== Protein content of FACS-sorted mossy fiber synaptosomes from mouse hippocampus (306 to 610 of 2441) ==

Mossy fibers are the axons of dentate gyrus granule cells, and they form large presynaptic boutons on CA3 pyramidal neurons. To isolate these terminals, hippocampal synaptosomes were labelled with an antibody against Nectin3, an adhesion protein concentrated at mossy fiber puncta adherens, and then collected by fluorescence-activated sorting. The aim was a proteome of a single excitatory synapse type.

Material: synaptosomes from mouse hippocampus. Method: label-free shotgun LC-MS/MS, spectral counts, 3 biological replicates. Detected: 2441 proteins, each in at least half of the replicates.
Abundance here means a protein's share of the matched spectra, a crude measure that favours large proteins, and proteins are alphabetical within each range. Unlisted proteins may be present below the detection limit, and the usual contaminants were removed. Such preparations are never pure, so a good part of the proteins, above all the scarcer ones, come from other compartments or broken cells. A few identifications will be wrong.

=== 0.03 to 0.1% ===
• Aars1 [Q8BGQ7]
• Abi1 [Q8CBW3]
• Acaa2 [Q8BWT1]
• Acad9 [Q8JZN5]
• Acadvl [P50544]
• Acot7 [Q91V12]
• Acot9 [Q9R0X4]
• Actc1/Acta1 [P68033]
• Actn2 [Q9JI91]
• Actr1a [P61164]
• Actr3b [Q641P0]
• Adam22 [Q9R1V6]
• Add3 [Q9QYB5]
• Adgrl1 [Q80TR1]
• Afdn [Q9QZQ1]
• Agk [Q9ESW4]
• Aifm1 [Q9Z0X1]
• Ak1 [Q9R0Y5]
• Akap5 [D3YVF0]
• Alcam [Q61490]
• Aldh1b1 [Q9CZS1]
• Aldh1l1 [Q8R0Y6]
• Aldh6a1 [Q9EQ20]
• Aldh7a1 [Q9DBF1]
• Anks1b [Q8BIZ1]
• Ap1b1 [O35643]
• Ap1g1 [P22892]
• Ap3d1 [O54774]
• Arfgap1 [Q9EPJ9]
• Arhgap1 [Q5FWK3]
• Arhgdia [Q99PT1]
• Arhgef2 [Q60875]
• Arpc1a [Q9R0Q6]
• Arpc3 [Q9JM76]
• Astn1 [Q61137]
• Atad3a [Q925I1]
• Atcay [Q8BHE3]
• Atl1 [Q8BH66]
• Atp5pd [Q9DCX2]
• Atp6v1d [P57746]
• Atp8a1 [P70704]
• Bcan [Q61361]
• Cacna2d3 [Q9Z1L5]
• Cadm1 [Q8R5M8]
• Cadm3 [Q99N28]
• Cap2 [Q9CYT6]
• Capza2 [P47754]
• Cask [O70589]
• Cct3 [P80318]
• Cct4 [P80315]
• Cct5 [P80316]
• Cct6a [P80317]
• Cct7 [P80313]
• Cct8 [P42932]
• Cdc42 [P60766]
• Cdh2 [P15116]
• Cend1 [Q9JKC6]
• Ckap5 [A2AGT5]
• Clip2 [Q9Z0H8]
• Cnksr2 [Q80YA9]
• Cntnap1 [O54991]
• Cntnap2 [Q9CPW0]
• Coro1c [Q9WUM4]
• Coro2b [Q8BH44]
• Cox4i1 [P19783]
• Cpe [Q00493]
• Csnk2a1 [Q60737]
• Ctbp1 [O88712]
• Cttn [Q60598]
• Cul3 [Q9JLV5]
• Cycs [P62897]
• Cyfip1 [Q7TMB8]
• Cyrib [Q921M7]
• Dbnl [Q62418]
• Dctn2 [Q99KJ8]
• Ddah1 [Q9CWS0]
• Dlgap1 [Q9D415]
• Dlst [Q9D2G2]
• Dnajc5 [P60904]
• Dnm3 [Q8BZ98]
• Dock4 [P59764]
• Dock9 [Q8BIK4]
• Epb41l2 [O70318]
• Epha4 [Q03137]
• Etfa [Q99LC5]
• Ezr [P26040]
• Faah [O08914]
• Fbxo41 [Q6NS60]
• Flot2 [Q60634]
• Gad1 [P48318]
• Gad2 [P48320]
• Ganab [Q8BHN3]
• Gdap1 [O88741]
• Gdap1l1 [Q8VE33]
• Git1 [Q68FF6]
• Gna11 [P21278]
• Gnai2 [P08752]
• Gnaz [O70443]
• Gnb5 [P62881]
• Gpc1 [Q9QZF2]
• Gphn [Q8BUV3]
• Gpm6b [P35803]
• Gpr158 [Q8C419]
• Gria3 [Q9Z2W9]
• Grin1 [P35438]
• Grin2a [P35436]
• Grm5 [Q3UVX5]
• Gstm1 [P10649]
• H4c1 [P62806]
• Hadhb [Q99JY0]
• Hapln1 [Q9QUP5]
• Hcn1 [O88704]
• Hepacam [Q640R3]
• Homer1 [Q9Z2Y3]
• Hpca [P84075]
• Hpcal4 [Q8BGZ1]
• Hras [Q61411]
• Hsd17b10 [O08756]
• Hsd17b4 [P51660]
• Hspa2 [P17156]
• Htt [P42859]
• Hyou1 [Q9JKR6]
• Iars2 [Q8BIJ6]
• Idh1 [O88844]
• Idh2 [P54071]
• Igsf8 [Q8R366]
• Itpka [Q8R071]
• Itpr1 [P11881]
• Itsn1 [Q9Z0R4]
• Ivd [Q9JHI5]
• Kcnab2 [P62482]
• Kctd12 [Q6WVG3]
• Kif1a [P33173]
• Kif21a [Q9QXL2]
• Kif2a [P28740]
• Klc1 [O88447]
• Lancl2 [Q9JJK2]
• Lap3 [Q9CPY7]
• Lasp1 [Q61792]
• Lgi1 [Q9JIA1]
• Lingo1 [Q9D1T0]
• Lonp1 [Q8CGK3]
• Lsamp [Q8BLK3]
• Ly6h [Q9WUC3]
• Madd [Q80U28]
• Maoa [Q64133]
• Map2k1 [P31938]
• Map2k4 [P47809]
• Map4 [P27546]
• Mapk1 [P63085]
• Mapre3 [Q6PER3]
• Mbp [P04370]
• Mcu [Q3UMR5]
• Me1 [P06801]
• Me3 [Q8BMF3]
• Mgll [O35678]
• Mink1 [Q9JM52]
• Mtch2 [Q791V5]
• Mtcl3 [Q6NZL0]
• Mtco2 [P00405]
• Mthfd1l [Q3V3R1]
• Napa [Q9DB05]
• Napg [Q9CWZ7]
• Ncam2 [O35136]
• Ncan [P55066]
• Ndrg2 [Q9QYG0]
• Ndufb10 [Q9DCS9]
• Ndufs3 [Q9DCT2]
• Ndufv2 [Q9D6J6]
• Nefl [P08551]
• Negr1 [Q80Z24]
• Nherf1 [P70441]
• Nlgn3 [Q8BYM5]
• Nme1 [P15532]
• Nptx1 [Q62443]
• Nptxr [Q99J85]
• Nrxn3 [Q6P9K9]
• Ntm [Q99PJ0]
• Ntrk2 [P15209]
• Ogt [Q8CGY8]
• Otub1 [Q7TQI3]
• P4hb [P09103]
• P62204 (Calmodulin)
• Pacs1 [Q8K212]
• Pafah1b1 [P63005]
• Pak1/Pak3/Pak2 [O88643]
• Palm [Q9Z0P4]
• Park7 [Q99LX0]
• Pcca [Q91ZA3]
• Pccb [Q99MN9]
• Pdcd6ip [Q9WU78]
• Pdhx [Q8BKZ9]
• Pdxk [Q8K183]
• Pebp1 [P70296]
• Pfkl [P12382]
• Pfn1 [P62962]
• Pgm1 [Q9D0F9]
• Pgm2l1 [Q8CAA7]
• Phb2 [O35129]
• Phf24 [Q80TL4]
• Phgdh [Q61753]
• Pip5k1c [O70161]
• Pitpna [P53810]
• Pkp4 [Q68FH0]
• Plppr4 [Q7TME0]
• Plxnb1 [Q8CJH3]
• Por [P37040]
• Ppfia2 [Q8BSS9]
• Ppia [P17742]
• Ppm1e [Q80TL0]
• Ppp1r7 [Q3UM45]
• Ppp2cb [P62715]
• Ppp2r2a/Ppp2r2b/Ppp2r2d [Q6P1F6]
• Ppp2r5e [Q61151]
• Ppp3cb [P48453]
• Ppp3r1 [Q63810]
• Prdx2 [Q61171]
• Prdx3 [P20108]
• Prdx5 [P99029]
• Prdx6 [O08709]
• Prkaca [P05132]
• Prkca [P20444]
• Prkcb [P68404]
• Prkce [P16054]
• Prnp [P04925]
• Psd3 [Q2PFD7]
• Psmd2 [Q8VDM4]
• Ptk2b [Q9QVP9]
• Ptpra [P18052]
• Ptprd [Q64487]
• Rab10 [P61027]
• Rab11b [P46638]
• Rab1a [P62821]
• Rab1b [Q9D1G1]
• Rab3b [Q9CZT8]
• Rab5c [P35278]
• Rab7a [P51150]
• Rac1 [P63001]
• Rala [P63321]
• Rapgef2 [Q8CHG7]
• Rasal1 [Q9Z268]
• Relch [Q148V7]
• Rgs7 [O54829]
• Rhob [P62746]
• Rock2 [P70336]
• Rpn1 [Q91YQ5]
• Rufy3 [Q9D394]
• Ryr2 [E9Q401]
• Samm50 [Q8BGH2]
• Sbf1 [Q6ZPE2]
• Scai [Q8C8N2]
• Scamp1 [Q8K021]
• Scrn1 [Q9CZC8]
• Sdhb [Q9CQA3]
• Septin6 [Q9R1T4]
• Septin9 [Q80UG5]
• Sfpq [Q8VIJ6]
• Sfxn1 [Q99JR1]
• Sfxn5 [Q925N0]
• Sh3glb2 [Q8R3V5]
• Shank3 [Q4ACU6]
• Shisa6 [Q3UH99]
• Sipa1l1 [Q8C0T5]
• Sirpa [P97797]
• Slc17a7 [Q3TXX4]
• Slc25a11 [Q9CR62]
• Slc25a5 [P51881]
• Slc32a1 [O35633]
• Slc4a10 [Q5DTL9]
• Slc4a4 [O88343]
• Slc6a1 [P31648]
• Slc6a17 [Q8BJI1]
• Slc8a1 [P70414]
• Snca [O55042]
• Src [P05480]
• Srgap3 [Q812A2]
• Srr [Q9QZX7]
• Stip1 [Q60864]
• Stx12 [Q9ER00]
• Stxbp5 [Q8K400]
• Stxbp5l [Q5DQR4]
• Suclg1 [Q9WUM5]
• Sv2a [Q9JIS5]
• Sv2b [Q8BG39]
• Syne1 [Q6ZWR6]
• Synpo [Q8CC35]
• Syp [Q62277]
• Tagln3 [Q9R1Q8]
• Thy1 [P01831]
• Tmod2 [Q9JKK7]
• Tpm3 [P21107]
• Tppp [Q7TQD2]
• Trio [Q0KL02]
• Tst [P52196]
• Ttyh1 [Q9D3A9]
• Tuba4a [P68368]
• Tubb4a [Q9D6F9]
• Tubb5 [P99024]
• Uqcrfs1 [Q9CR68]
• Vamp2 [P63044]
• Vapa [Q9WV55]
• Vat1 [Q62465]
• Vim [P20152]
• Wasf1 [Q8R5H6]
• Wdr47 [Q8CGF6]